# F2DVU2 60S ribosomal protein L13 in Hordeum vulgare

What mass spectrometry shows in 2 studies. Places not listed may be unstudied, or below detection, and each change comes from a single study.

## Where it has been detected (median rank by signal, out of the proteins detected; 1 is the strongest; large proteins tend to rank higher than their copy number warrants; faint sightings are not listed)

* root tip — rank 31 of 3900 (1 study)
* root — rank 120 of 1900 (1 study)
* shoot — rank 120 of 1800 (1 study)

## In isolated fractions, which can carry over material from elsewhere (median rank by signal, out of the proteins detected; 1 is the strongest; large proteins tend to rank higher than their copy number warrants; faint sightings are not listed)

* root tip, chromosome-depleted fraction — rank 120 of 4200 (1 study)
* root tip, chromosomes — rank 230 of 3400 (1 study)